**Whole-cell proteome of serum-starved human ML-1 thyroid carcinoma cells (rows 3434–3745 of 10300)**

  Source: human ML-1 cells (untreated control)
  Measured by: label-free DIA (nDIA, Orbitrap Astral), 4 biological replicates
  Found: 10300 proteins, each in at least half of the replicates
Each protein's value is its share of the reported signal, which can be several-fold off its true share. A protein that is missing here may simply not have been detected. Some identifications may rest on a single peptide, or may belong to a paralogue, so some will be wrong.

| Rank | Gene name | Accession | Amount (ppm) | Found in |
| --- | --- | --- | --- | --- |
| 3434 | MRPS18B | Q9Y676 | 35 | 4/4 |
| 3435 | PIGK | Q92643 | 35 | 4/4 |
| 3436 | PLRG1 | O43660 | 35 | 4/4 |
| 3437 | VCPIP1 | Q96JH7 | 35 | 4/4 |
| 3438 | DCK | P27707 | 35 | 4/4 |
| 3439 | PTPN23 | Q9H3S7 | 35 | 4/4 |
| 3440 | ADNP | Q9H2P0 | 35 | 4/4 |
| 3441 | PLCH1 | Q4KWH8 | 35 | 4/4 |
| 3442 | MCRIP1 | C9JLW8 | 35 | 4/4 |
| 3443 | AGPAT3 | Q9NRZ7 | 35 | 4/4 |
| 3444 | PCBD2 | Q9H0N5 | 35 | 4/4 |
| 3445 | MAP1A | P78559 | 35 | 4/4 |
| 3446 | UBE4A | Q14139 | 35 | 4/4 |
| 3447 | ADGRE5 | P48960 | 35 | 4/4 |
| 3448 | POLR1B | Q9H9Y6 | 35 | 4/4 |
| 3449 | TANGO2 | Q6ICL3 | 35 | 4/4 |
| 3450 | RIGI | O95786 | 35 | 4/4 |
| 3451 | SHOC2 | Q9UQ13 | 35 | 4/4 |
| 3452 | CLN6 | Q9NWW5 | 35 | 4/4 |
| 3453 | INTS7 | Q9NVH2 | 35 | 4/4 |
| 3454 | UBE2A | P49459 | 35 | 4/4 |
| 3455 | PRP4K | Q13523 | 35 | 4/4 |
| 3456 | KRI1 | Q8N9T8 | 35 | 4/4 |
| 3457 | EXOSC1 | Q9Y3B2 | 35 | 4/4 |
| 3458 | MYO1F | O00160 | 35 | 4/4 |
| 3459 | FASTKD5 | Q7L8L6 | 35 | 4/4 |
| 3460 | TARS2 | Q9BW92 | 35 | 4/4 |
| 3461 | PSMB10 | P40306 | 35 | 4/4 |
| 3462 | ASCC3 | Q8N3C0 | 35 | 4/4 |
| 3463 | CMC1 | Q7Z7K0 | 35 | 4/4 |
| 3464 | MRM3 | Q9HC36 | 35 | 4/4 |
| 3465 | CD9 | P21926 | 35 | 4/4 |
| 3466 | HERC3 | Q15034 | 35 | 4/4 |
| 3467 | SHPK | Q9UHJ6 | 35 | 4/4 |
| 3468 | NUP58 | Q9BVL2 | 35 | 4/4 |
| 3469 | DTX3L | Q8TDB6 | 35 | 4/4 |
| 3470 | ZNF543 | Q08ER8 | 35 | 2/4 |
| 3471 | PNKP | Q96T60 | 35 | 4/4 |
| 3472 | ADI1 | Q9BV57 | 35 | 4/4 |
| 3473 | DIP2A | Q14689 | 34 | 4/4 |
| 3474 | FNTB | P49356 | 34 | 4/4 |
| 3475 | COX6A1 | P12074 | 34 | 4/4 |
| 3476 | PDS5B | Q9NTI5 | 34 | 4/4 |
| 3477 | ETFDH | Q16134 | 34 | 4/4 |
| 3478 | RUSF1 | Q96GQ5 | 34 | 4/4 |
| 3479 | PPHLN1 | Q8NEY8 | 34 | 4/4 |
| 3480 | PCYOX1L | Q8NBM8 | 34 | 4/4 |
| 3481 | PNPLA6 | Q8IY17 | 34 | 4/4 |
| 3482 | AGPAT5 | Q9NUQ2 | 34 | 4/4 |
| 3483 | TEX264 | Q9Y6I9 | 34 | 4/4 |
| 3484 | MYD88 | Q99836 | 34 | 4/4 |
| 3485 | NCOR2 | Q9Y618 | 34 | 4/4 |
| 3486 | TRRAP | Q9Y4A5 | 34 | 4/4 |
| 3487 | BCAT1 | P54687 | 34 | 4/4 |
| 3488 | GIT1 | Q9Y2X7 | 34 | 4/4 |
| 3489 | TMUB1 | Q9BVT8 | 34 | 4/4 |
| 3490 | NUB1 | Q9Y5A7 | 34 | 4/4 |
| 3491 | NOC4L | Q9BVI4 | 34 | 4/4 |
| 3492 | ESF1 | Q9H501 | 34 | 4/4 |
| 3493 | CEP72 | Q9P209 | 34 | 4/4 |
| 3494 | NBN | O60934 | 34 | 4/4 |
| 3495 | DIS3L2 | Q8IYB7 | 34 | 4/4 |
| 3496 | ATXN2 | Q99700 | 34 | 4/4 |
| 3497 | RIPK1 | Q13546 | 34 | 4/4 |
| 3498 | GEMIN7 | Q9H840 | 34 | 4/4 |
| 3499 | YBEY | P58557 | 34 | 4/4 |
| 3500 | FKBP14 | Q9NWM8 | 34 | 4/4 |
| 3501 | COG4 | Q9H9E3 | 34 | 4/4 |
| 3502 | MED24 | O75448 | 34 | 4/4 |
| 3503 | NME2P1 | O60361 | 34 | 4/4 |
| 3504 | UBE2E1 | P51965 | 34 | 4/4 |
| 3505 | ROCK1 | Q13464 | 34 | 4/4 |
| 3506 | CHUK | O15111 | 34 | 4/4 |
| 3507 | NAGA | P17050 | 34 | 4/4 |
| 3508 | CACNA2D2 | Q9NY47 | 34 | 4/4 |
| 3509 | IVNS1ABP | Q9Y6Y0 | 34 | 4/4 |
| 3510 | USP48 | Q86UV5 | 34 | 4/4 |
| 3511 | NOP14 | P78316 | 34 | 4/4 |
| 3512 | TIMP3 | P35625 | 34 | 4/4 |
| 3513 | FAM133A | Q8N9E0 | 34 | 4/4 |
| 3514 | EPB41L5 | Q9HCM4 | 34 | 4/4 |
| 3515 | ARHGAP5 | Q13017 | 34 | 4/4 |
| 3516 | THUMPD3 | Q9BV44 | 34 | 4/4 |
| 3517 | TRUB2 | O95900 | 34 | 4/4 |
| 3518 | PDP1 | Q9P0J1 | 34 | 4/4 |
| 3519 | ISY1 | Q9ULR0 | 34 | 4/4 |
| 3520 | DNAJB12 | Q9NXW2 | 34 | 4/4 |
| 3521 | RRAS2 | P62070 | 34 | 4/4 |
| 3522 | RABL3 | Q5HYI8 | 34 | 4/4 |
| 3523 | YTHDC2 | Q9H6S0 | 34 | 4/4 |
| 3524 | GINS2 | Q9Y248 | 34 | 4/4 |
| 3525 | SLC31A1 | O15431 | 34 | 4/4 |
| 3526 | TMEM106B | Q9NUM4 | 34 | 4/4 |
| 3527 | GGT5 | P36269 | 34 | 4/4 |
| 3528 | STEAP3 | Q658P3 | 34 | 4/4 |
| 3529 | SDAD1 | Q9NVU7 | 34 | 4/4 |
| 3530 | CCZ1B/CCZ1 | P86790 | 34 | 4/4 |
| 3531 | STX4 | Q12846 | 34 | 4/4 |
| 3532 | ABCD1 | P33897 | 34 | 4/4 |
| 3533 | SLC9A2 | Q9UBY0 | 34 | 4/4 |
| 3534 | NUDCD3 | Q8IVD9 | 34 | 4/4 |
| 3535 | PRKAR2B | P31323 | 34 | 4/4 |
| 3536 | CSRP2 | Q16527 | 34 | 4/4 |
| 3537 | EMC8 | O43402 | 34 | 4/4 |
| 3538 | ITGA6 | P23229 | 34 | 4/4 |
| 3539 | RBM38 | Q9H0Z9 | 34 | 4/4 |
| 3540 | LRRFIP2 | Q9Y608 | 33 | 4/4 |
| 3541 | HIP1 | O00291 | 33 | 4/4 |
| 3542 | TMBIM1 | Q969X1 | 33 | 4/4 |
| 3543 | PCCB | P05166 | 33 | 4/4 |
| 3544 | MLKL | Q8NB16 | 33 | 4/4 |
| 3545 | HS2ST1 | Q7LGA3 | 33 | 4/4 |
| 3546 | DOCK7 | Q96N67 | 33 | 4/4 |
| 3547 | SDHC | Q99643 | 33 | 4/4 |
| 3548 | SH3GL2 | Q99962 | 33 | 4/4 |
| 3549 | MPHOSPH10 | O00566 | 33 | 4/4 |
| 3550 | KIAA2013 | Q8IYS2 | 33 | 4/4 |
| 3551 | GOLGB1 | Q14789 | 33 | 4/4 |
| 3552 | OSBPL3 | Q9H4L5 | 33 | 4/4 |
| 3553 | FN3KRP | Q9HA64 | 33 | 4/4 |
| 3554 | NHSL3 | Q9P206 | 33 | 4/4 |
| 3555 | GOLGA8O | A6NCC3 | 33 | 4/4 |
| 3556 | URB2 | Q14146 | 33 | 4/4 |
| 3557 | RNF14 | Q9UBS8 | 33 | 4/4 |
| 3558 | DNASE2 | O00115 | 33 | 4/4 |
| 3559 | RB1 | P06400 | 33 | 4/4 |
| 3560 | RBM22 | Q9NW64 | 33 | 4/4 |
| 3561 | IRAK4 | Q9NWZ3 | 33 | 4/4 |
| 3562 | GSTM5 | P46439 | 33 | 4/4 |
| 3563 | ABT1 | Q9ULW3 | 33 | 4/4 |
| 3564 | PBK | Q96KB5 | 33 | 4/4 |
| 3565 | COX7A2L | O14548 | 33 | 4/4 |
| 3566 | PAM16 | Q9Y3D7 | 33 | 4/4 |
| 3567 | MTMR2 | Q13614 | 33 | 4/4 |
| 3568 | COL6A2 | P12110 | 33 | 4/4 |
| 3569 | NUDT16L1 | Q9BRJ7 | 33 | 4/4 |
| 3570 | SCIN | Q9Y6U3 | 33 | 4/4 |
| 3571 | PPWD1 | Q96BP3 | 33 | 4/4 |
| 3572 | OSBPL8 | Q9BZF1 | 33 | 4/4 |
| 3573 | KLKB1 | P03952 | 33 | 4/4 |
| 3574 | BNIP1 | Q12981 | 33 | 4/4 |
| 3575 | CAV2 | P51636 | 33 | 4/4 |
| 3576 | RRAGC | Q9HB90 | 33 | 4/4 |
| 3577 | DDX19B | Q9UMR2 | 33 | 4/4 |
| 3578 | TMEM209 | Q96SK2 | 33 | 4/4 |
| 3579 | RGS14 | O43566 | 33 | 4/4 |
| 3580 | PLCB4 | Q15147 | 33 | 4/4 |
| 3581 | TOLLIP | Q9H0E2 | 33 | 4/4 |
| 3582 | CPSF4 | O95639 | 33 | 4/4 |
| 3583 | SPART | Q8N0X7 | 33 | 4/4 |
| 3584 | SNX7 | Q9UNH6 | 33 | 4/4 |
| 3585 | NCAPG | Q9BPX3 | 33 | 4/4 |
| 3586 | TIMM10 | P62072 | 33 | 4/4 |
| 3587 | WASHC4 | Q2M389 | 33 | 4/4 |
| 3588 | GOLGA5 | Q8TBA6 | 33 | 4/4 |
| 3589 | GNL2 | Q13823 | 33 | 4/4 |
| 3590 | TRAPPC1 | Q9Y5R8 | 33 | 4/4 |
| 3591 | NACC1 | Q96RE7 | 33 | 4/4 |
| 3592 | NOTCH4 | Q99466 | 33 | 4/4 |
| 3593 | ABAT | P80404 | 33 | 4/4 |
| 3594 | GSK3A | P49840 | 33 | 4/4 |
| 3595 | ARHGDIB | P52566 | 33 | 4/4 |
| 3596 | GOLM1 | Q8NBJ4 | 33 | 4/4 |
| 3597 | UBR1 | Q8IWV7 | 33 | 4/4 |
| 3598 | DNM1 | Q05193 | 33 | 4/4 |
| 3599 | PHF6 | Q8IWS0 | 33 | 4/4 |
| 3600 | FOXRED1 | Q96CU9 | 33 | 4/4 |
| 3601 | MYO18A | Q92614 | 33 | 4/4 |
| 3602 | BIRC6 | Q9NR09 | 33 | 4/4 |
| 3603 | SCRN2 | Q96FV2 | 33 | 4/4 |
| 3604 | GOLIM4 | O00461 | 33 | 4/4 |
| 3605 | TOX3 | O15405 | 32 | 4/4 |
| 3606 | ATPAF2 | Q8N5M1 | 32 | 4/4 |
| 3607 | MFSD10 | Q14728 | 32 | 4/4 |
| 3608 | ANKHD1 | Q8IWZ3 | 32 | 4/4 |
| 3609 | IPO8 | O15397 | 32 | 4/4 |
| 3610 | STARD7 | Q9NQZ5 | 32 | 4/4 |
| 3611 | NBAS | A2RRP1 | 32 | 4/4 |
| 3612 | MLF2 | Q15773 | 32 | 4/4 |
| 3613 | POGLUT1 | Q8NBL1 | 32 | 4/4 |
| 3614 | ARGLU1 | Q9NWB6 | 32 | 4/4 |
| 3615 | G6PC3 | Q9BUM1 | 32 | 4/4 |
| 3616 | NAA20 | P61599 | 32 | 4/4 |
| 3617 | KIF13B | Q9NQT8 | 32 | 4/4 |
| 3618 | APOOL | Q6UXV4 | 32 | 4/4 |
| 3619 | SSU72 | Q9NP77 | 32 | 4/4 |
| 3620 | PIK3C2A | O00443 | 32 | 4/4 |
| 3621 | KIDINS220 | Q9ULH0 | 32 | 4/4 |
| 3622 | ACBD5 | Q5T8D3 | 32 | 4/4 |
| 3623 | PDXP | Q96GD0 | 32 | 4/4 |
| 3624 | BABAM1 | Q9NWV8 | 32 | 4/4 |
| 3625 | POLR3A | O14802 | 32 | 4/4 |
| 3626 | SEL1L | Q9UBV2 | 32 | 4/4 |
| 3627 | DCUN1D1 | Q96GG9 | 32 | 4/4 |
| 3628 | RABEP2 | Q9H5N1 | 32 | 4/4 |
| 3629 | RIF1 | Q5UIP0 | 32 | 4/4 |
| 3630 | ARL6IP1 | Q15041 | 32 | 4/4 |
| 3631 | SBNO1 | A3KN83 | 32 | 4/4 |
| 3632 | GPAT4 | Q86UL3 | 32 | 4/4 |
| 3633 | TPX2 | Q9ULW0 | 32 | 4/4 |
| 3634 | SIN3A | Q96ST3 | 32 | 4/4 |
| 3635 | GTF2IRD2B | Q6EKJ0 | 32 | 4/4 |
| 3636 | RNF40 | O75150 | 32 | 4/4 |
| 3637 | NUP42 | O15504 | 32 | 4/4 |
| 3638 | MRPS33 | Q9Y291 | 32 | 4/4 |
| 3639 | BRD3 | Q15059 | 32 | 4/4 |
| 3640 | TBCC | Q15814 | 32 | 4/4 |
| 3641 | NFIA | Q12857 | 32 | 4/4 |
| 3642 | CHMP7 | Q8WUX9 | 32 | 4/4 |
| 3643 | ORMDL1 | Q9P0S3 | 32 | 4/4 |
| 3644 | CPVL | Q9H3G5 | 32 | 4/4 |
| 3645 | APIP | Q96GX9 | 32 | 4/4 |
| 3646 | XRN1 | Q8IZH2 | 32 | 4/4 |
| 3647 | HCFC2 | Q9Y5Z7 | 32 | 4/4 |
| 3648 | CCDC51 | Q96ER9 | 32 | 4/4 |
| 3649 | GPX7 | Q96SL4 | 32 | 4/4 |
| 3650 | RETREG2 | Q8NC44 | 32 | 4/4 |
| 3651 | GON7 | Q9BXV9 | 32 | 4/4 |
| 3652 | RIOX2 | Q8IUF8 | 32 | 4/4 |
| 3653 | KIAA1217 | Q5T5P2 | 32 | 4/4 |
| 3654 | TXNDC15 | Q96J42 | 32 | 4/4 |
| 3655 | POGZ | Q7Z3K3 | 32 | 4/4 |
| 3656 | VPS36 | Q86VN1 | 32 | 4/4 |
| 3657 | FKBP8 | Q14318 | 32 | 4/4 |
| 3658 | TIMM9 | Q9Y5J7 | 32 | 4/4 |
| 3659 | B3GALT6 | Q96L58 | 31 | 4/4 |
| 3660 | MED12 | Q93074 | 31 | 4/4 |
| 3661 | NOL10 | Q9BSC4 | 31 | 4/4 |
| 3662 | ABCC4 | O15439 | 31 | 4/4 |
| 3663 | PIK3C3 | Q8NEB9 | 31 | 4/4 |
| 3664 | MARK2 | Q7KZI7 | 31 | 4/4 |
| 3665 | DCTN5 | Q9BTE1 | 31 | 4/4 |
| 3666 | AFDN | P55196 | 31 | 4/4 |
| 3667 | QRICH1 | Q2TAL8 | 31 | 4/4 |
| 3668 | CERT1 | Q9Y5P4 | 31 | 4/4 |
| 3669 | TSC22D1 | Q15714 | 31 | 4/4 |
| 3670 | SYVN1 | Q86TM6 | 31 | 4/4 |
| 3671 | ERI1 | Q8IV48 | 31 | 4/4 |
| 3672 | NUMBL | Q9Y6R0 | 31 | 4/4 |
| 3673 | COG5 | Q9UP83 | 31 | 4/4 |
| 3674 | CWC27 | Q6UX04 | 31 | 4/4 |
| 3675 | ATP6V0C | P27449 | 31 | 4/4 |
| 3676 | TAOK1 | Q7L7X3 | 31 | 4/4 |
| 3677 | TCEAL3 | Q969E4 | 31 | 4/4 |
| 3678 | CNKSR2 | Q8WXI2 | 31 | 4/4 |
| 3679 | CLCN7 | P51798 | 31 | 4/4 |
| 3680 | KIF1B | O60333 | 31 | 4/4 |
| 3681 | ANO10 | Q9NW15 | 31 | 4/4 |
| 3682 | CDS2 | O95674 | 31 | 4/4 |
| 3683 | KIF11 | P52732 | 31 | 4/4 |
| 3684 | ITGA5 | P08648 | 31 | 4/4 |
| 3685 | GDAP1 | Q8TB36 | 31 | 4/4 |
| 3686 | GPAT3 | Q53EU6 | 31 | 4/4 |
| 3687 | TFB1M | Q8WVM0 | 31 | 4/4 |
| 3688 | N4BP3 | O15049 | 31 | 4/4 |
| 3689 | VPS26C | O14972 | 31 | 4/4 |
| 3690 | PPP1R2B | Q6NXS1 | 31 | 4/4 |
| 3691 | CMTM6 | Q9NX76 | 31 | 4/4 |
| 3692 | SLC25A19 | Q9HC21 | 31 | 4/4 |
| 3693 | EI24 | O14681 | 31 | 4/4 |
| 3694 | NEK7 | Q8TDX7 | 31 | 4/4 |
| 3695 | GALNS | P34059 | 31 | 4/4 |
| 3696 | UTP25 | Q68CQ4 | 31 | 4/4 |
| 3697 | BCL7B | Q9BQE9 | 31 | 4/4 |
| 3698 | CEP131 | Q9UPN4 | 31 | 4/4 |
| 3699 | COL12A1 | Q99715 | 31 | 4/4 |
| 3700 | TELO2 | Q9Y4R8 | 31 | 4/4 |
| 3701 | USE1 | Q9NZ43 | 31 | 4/4 |
| 3702 | MOB4 | Q9Y3A3 | 31 | 4/4 |
| 3703 | RAP2B | P61225 | 31 | 4/4 |
| 3704 | PEX11B | O96011 | 31 | 4/4 |
| 3705 | GOLGA7 | Q7Z5G4 | 31 | 4/4 |
| 3706 | HELZ2 | Q9BYK8 | 31 | 4/4 |
| 3707 | GPD1L | Q8N335 | 31 | 4/4 |
| 3708 | DNAJC13 | O75165 | 31 | 4/4 |
| 3709 | PPP2R5A | Q15172 | 31 | 4/4 |
| 3710 | TUBGCP3 | Q96CW5 | 31 | 4/4 |
| 3711 | SH2D4A | Q9H788 | 31 | 4/4 |
| 3712 | SNX29 | Q8TEQ0 | 31 | 4/4 |
| 3713 | MCMBP | Q9BTE3 | 31 | 4/4 |
| 3714 | GATD1 | Q8NB37 | 31 | 4/4 |
| 3715 | ASAP1 | Q9ULH1 | 31 | 4/4 |
| 3716 | STX5 | Q13190 | 31 | 4/4 |
| 3717 | FHIP2A | Q5W0V3 | 31 | 4/4 |
| 3718 | ARHGEF6 | Q15052 | 31 | 4/4 |
| 3719 | UBE2H | P62256 | 31 | 4/4 |
| 3720 | AKAP9 | Q99996 | 31 | 4/4 |
| 3721 | LRWD1 | Q9UFC0 | 31 | 4/4 |
| 3722 | CC2D1A | Q6P1N0 | 31 | 4/4 |
| 3723 | TMEM230 | Q96A57 | 30 | 4/4 |
| 3724 | CDC16 | Q13042 | 30 | 4/4 |
| 3725 | PIK3R4 | Q99570 | 30 | 4/4 |
| 3726 | TRADD | Q15628 | 30 | 4/4 |
| 3727 | CDC42BPA | Q5VT25 | 30 | 4/4 |
| 3728 | STK10 | O94804 | 30 | 4/4 |
| 3729 | PRTFDC1 | Q9NRG1 | 30 | 4/4 |
| 3730 | PRKD2 | Q9BZL6 | 30 | 4/4 |
| 3731 | NARS2 | Q96I59 | 30 | 4/4 |
| 3732 | EPN2 | O95208 | 30 | 4/4 |
| 3733 | LTN1 | O94822 | 30 | 4/4 |
| 3734 | SRPK1 | Q96SB4 | 30 | 4/4 |
| 3735 | MAD1L1 | Q9Y6D9 | 30 | 4/4 |
| 3736 | EPHA7 | Q15375 | 30 | 4/4 |
| 3737 | TXNDC9 | O14530 | 30 | 4/4 |
| 3738 | DCUN1D4 | Q92564 | 30 | 4/4 |
| 3739 | AVL9 | Q8NBF6 | 30 | 4/4 |
| 3740 | ATG4B | Q9Y4P1 | 30 | 4/4 |
| 3741 | TPMT | P51580 | 30 | 4/4 |
| 3742 | TCEA2 | Q15560 | 30 | 4/4 |
| 3743 | MRPL18 | Q9H0U6 | 30 | 4/4 |
| 3744 | KIF23 | Q02241 | 30 | 4/4 |
| 3745 | CCDC25 | Q86WR0 | 30 | 4/4 |